## GALK2, Uncharacterized protein in Gallus gallus [A0A1D5PGB1]

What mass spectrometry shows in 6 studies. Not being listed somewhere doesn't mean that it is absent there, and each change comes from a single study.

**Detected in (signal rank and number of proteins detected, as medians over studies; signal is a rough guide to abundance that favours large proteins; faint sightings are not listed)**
liver; #1300 of 5300 (1 study)
bursa of Fabricius (Gallus gallus with Reticuloendotheliosis virus); #2400 of 5600 (1 study)
DT40 cells; #3400 of 6100 (1 study)

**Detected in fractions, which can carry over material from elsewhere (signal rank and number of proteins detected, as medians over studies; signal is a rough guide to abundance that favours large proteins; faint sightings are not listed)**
DT40 cells, chromatin; #700 of 4200 (1 study)

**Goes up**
day 15 vs day 1 of chondrogenic culture — chondrogenic micromass cultures from chicken embryonic limb bud chondroprogenitor cells — 2.7× (n=3)
day 6 vs day 1 of chondrogenic culture — chondrogenic micromass cultures from chicken embryonic limb bud chondroprogenitor cells — 3.1× (n=3)

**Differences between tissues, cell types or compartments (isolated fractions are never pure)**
migrasomes (collagen) vs cell body — Gallus gallus embryo cells — 1.4× lower (n=3)
migrasomes (trypsin) vs cell body — Gallus gallus embryo cells — 1.5× lower (n=2)